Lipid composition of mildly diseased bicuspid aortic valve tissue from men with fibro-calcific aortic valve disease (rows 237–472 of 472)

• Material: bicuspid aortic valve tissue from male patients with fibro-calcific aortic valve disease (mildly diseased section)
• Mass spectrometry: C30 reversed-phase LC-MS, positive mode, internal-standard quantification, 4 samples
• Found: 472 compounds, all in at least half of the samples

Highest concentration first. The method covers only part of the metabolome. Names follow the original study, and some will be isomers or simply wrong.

rank,name,seen in
237,TG 44:0,4/4
238,GM3 40:1;O2,4/4
239,Hex2Cer 18:1;O2/24:2,4/4
240,DG 34:3,4/4
241,LPE 16:0,4/4
242,PG 16:0_18:1,4/4
243,DG 16:0_16:0,4/4
244,PC 18:0_20:2,4/4
245,DG 18:0_22:5,4/4
246,TG 53:5,4/4
247,PE 16:0_20:3,4/4
248,Hex1Cer 38:1;O2,4/4
249,SM 43:3;O2,4/4
250,PE 16:0_18:0,4/4
251,PE P-18:0_16:0,4/4
252,PC P-16:0_22:4,4/4
253,TG 48:4,4/4
254,TG 47:0,4/4
255,LPC O-16:0,4/4
256,TG 47:1,4/4
257,Cer 18:1;O2/20:0,4/4
258,DG 16:0_18:0,4/4
259,LPC 20:4,4/4
260,TG 51:4,4/4
261,PC 15:0_18:2,4/4
262,TG 56:9,4/4
263,Cer 18:2;O2/22:0,4/4
264,SM 32:0;O2,4/4
265,LPC 17:0,4/4
266,CL 72:6,4/4
267,PI 17:0_20:4,4/4
268,TG 55:5,4/4
269,PE 18:1_20:0,4/4
270,SM 35:2;O2,4/4
271,SM 32:2;O2,4/4
272,PC 16:1_20:4,4/4
273,TG 46:3,4/4
274,TG 44:2,4/4
275,SM 44:4;O2,4/4
276,SM 39:2;O2,4/4
277,TG 45:0,4/4
278,PG 18:1_20:4,4/4
279,SM 37:2;O2,4/4
280,PE P-18:0_20:3,4/4
281,SM 35:0;O2,4/4
282,TG 60:8,4/4
283,GM3 18:1;O2/18:0,4/4
284,PI 18:0_22:6,4/4
285,PE 18:2_20:4,4/4
286,LPC P-16:0,4/4
287,Cer 16:1;O2/24:1,4/4
288,TG 49:3,4/4
289,SM 40:1;O3,4/4
290,PC 20:4_20:4,4/4
291,GM3 41:1;O2,4/4
292,PG 18:1_22:5,4/4
293,Cer 18:2;O2/16:0,4/4
294,TG 42:0,4/4
295,LPC P-18:0,4/4
296,Cer 18:1;O/20:0,4/4
297,PE 18:1_22:1,4/4
298,PE 18:0_20:1,4/4
299,Cer 18:0;O/24:0,4/4
300,PI 16:0_16:0,4/4
301,PG 18:1_22:6,4/4
302,SM 36:3;O2,4/4
303,Cer 18:1;O2/26:1,4/4
304,TG 54:8,4/4
305,Cer 18:0;O/24:1,4/4
306,SM 34:0;O3,4/4
307,SM 50:2;O3,4/4
308,Cer 18:1;O/18:0,4/4
309,PC 16:0_17:1,4/4
310,CL 74:10,4/4
311,Cer 17:1;O2/24:1,4/4
312,TG 60:7,4/4
313,Cer 18:0;O2/16:0,4/4
314,TG 55:4,4/4
315,TG 47:2,4/4
316,SM 52:2;O3,4/4
317,Hex2Cer 18:1;O2/20:0,4/4
318,TG 55:6,4/4
319,PI 16:0_16:1,4/4
320,DG 17:0_20:4,4/4
321,TG 42:1,4/4
322,Cer 16:1;O2/22:0,4/4
323,SM 34:2;O3,4/4
324,PG 18:1_22:4,4/4
325,DG 18:1_20:1,4/4
326,Cer 16:1;O2/24:0,4/4
327,LPC O-18:0,4/4
328,GM3 38:1;O2,4/4
329,Hex2Cer 18:1;O2/18:0,4/4
330,LPE 22:4,4/4
331,PG 18:2_22:6,4/4
332,Cer 44:3;O2,4/4
333,PE P-20:0_22:6,4/4
334,PE O-20:0_20:4,4/4
335,DG 32:1,4/4
336,Cer 18:0;O/22:0,4/4
337,Cer 19:1;O2/24:1,4/4
338,CL 70:7,4/4
339,SM 31:1;O2,4/4
340,Cer 18:0;O2/24:0,4/4
341,PC 20:3_20:4,4/4
342,SM 36:1;O3,4/4
343,TG 52:7,4/4
344,GM3 40:2;O2,4/4
345,Cer 18:1;O2/26:0,4/4
346,Cer 19:1;O2/24:0,4/4
347,Hex2Cer 18:2;O2/16:0,4/4
348,PE 18:1_24:0,4/4
349,GM3 44:2;O2,4/4
350,Cer 35:1;O2,4/4
351,TG 40:0,4/4
352,TG 43:0,4/4
353,LPC 20:3,4/4
354,LPC 16:1,4/4
355,Cer 39:1;O2,4/4
356,Cer 18:1;O/23:0,4/4
357,SM 33:0;O2,4/4
358,Cer 18:0;O2/22:0,4/4
359,Cer 18:2;O2/24:2,4/4
360,LPE 18:2,4/4
361,Cer 18:2;O2/18:0,4/4
362,LPC 14:0,4/4
363,SM 42:1;O4,4/4
364,TG 36:0,4/4
365,TG 62:9,4/4
366,PE 18:1_24:1,4/4
367,SM 33:2;O2,4/4
368,PI 16:0_22:6,4/4
369,Cer 18:2;O2/23:0,4/4
370,TG 34:0,4/4
371,TG 57:6,4/4
372,TG 50:6,4/4
373,Cer 18:1;O2/25:1,4/4
374,LPI 18:0,4/4
375,PE 18:0_20:2,4/4
376,TG 51:5,4/4
377,TG 45:1,4/4
378,LPC 20:1,4/4
379,Cer 18:2;O2/20:0,4/4
380,Cer 18:0;O3/24:1,4/4
381,TG 53:6,4/4
382,Cer 18:1;O2/19:0,4/4
383,SM 52:3;O3,4/4
384,PI 20:4_20:4,4/4
385,TG 42:2,4/4
386,Hex2Cer 18:2;O2/22:0,4/4
387,TG 38:0,4/4
388,LPE 22:6,4/4
389,SM 32:1;O3,4/4
390,LPC 20:0,4/4
391,TG 55:7,4/4
392,Cer 18:0;O2/18:0,4/4
393,PE 16:0_20:5,4/4
394,LPS 18:0,4/4
395,GM3 44:1;O2,4/4
396,Cer 33:1;O2,4/4
397,DG 36:5,4/4
398,SM 33:1;O3,4/4
399,Cer 18:0;O3/24:0,4/4
400,SM 36:2;O3,4/4
401,TG 43:1,4/4
402,PG 20:4_20:4,4/4
403,Cer 19:1;O2/22:0,4/4
404,PE 18:2_20:0,4/4
405,TG 44:3,4/4
406,Hex1Cer 18:1;O2/25:0,4/4
407,DG 33:1,4/4
408,LPC 20:2,4/4
409,TG 46:4,4/4
410,PI 17:0_18:2,4/4
411,SM 54:2;O3,4/4
412,GM3 40:0;O2,4/4
413,TG 57:7,4/4
414,Cer 18:1;O2/22:2,4/4
415,SM 42:3;O3,4/4
416,TG 60:9,4/4
417,GM3 36:2;O2,4/4
418,TG 40:1,4/4
419,GM3 39:1;O2,4/4
420,Hex3Cer 32:1;O2,4/4
421,Cer 18:0;O/16:0,4/4
422,LPC 22:4,4/4
423,TG 41:1,4/4
424,Cer 18:0;O2/23:0,4/4
425,TG 45:2,4/4
426,Cer 18:0;O3/22:0,4/4
427,SM 34:3;O2,4/4
428,GM3 34:2;O2,4/4
429,GM3 34:0;O2,4/4
430,LPS 18:1,4/4
431,Cer 17:0;O/24:0,4/4
432,Cer 18:1;O/26:1,3/4
433,Cer 18:0;O2/20:0,4/4
434,LPC 22:6,4/4
435,LPC O-20:0,4/4
436,GM3 38:2;O2,4/4
437,TG 47:3,4/4
438,LPC 24:1,4/4
439,TG 41:0,4/4
440,SM 34:0;O4,4/4
441,LPC 22:5,4/4
442,SM 35:1;O3,4/4
443,Cer 19:0;O/24:0,3/4
444,Cer 18:0;O3/24:0;O,4/4
445,Cer 18:0;O/20:0,4/4
446,Cer 17:0;O3/24:1,4/4
447,Cer 18:0;O3/23:0,4/4
448,Cer 17:1;O2/20:0,4/4
449,Hex1Cer 19:1;O2/24:0,3/4
450,LPC 17:1,4/4
451,Hex1Cer 32:1;O2,4/4
452,Cer 17:0;O3/24:0,4/4
453,SM 30:0;O2,4/4
454,TG 40:2,4/4
455,SM 34:1;O4,3/4
456,Hex1Cer 33:1;O2,4/4
457,LPI 18:1,4/4
458,LPI 20:4,4/4
459,Cer 18:0;O/23:0,3/4
460,GM3 36:0;O2,3/4
461,Cer 18:0;O4/24:0,4/4
462,Cer 16:1;O2/24:2,4/4
463,TG 50:7,4/4
464,TG 59:7,4/4
465,LPS 20:4,4/4
466,TG 57:9,4/4
467,TG 52:8,4/4
468,Cer 20:0;O/22:0,3/4
469,TG 44:4,4/4
470,SM 28:1;O2,4/4
471,Cer 18:2;O2/14:0,2/4
472,SM 32:0;O3,3/4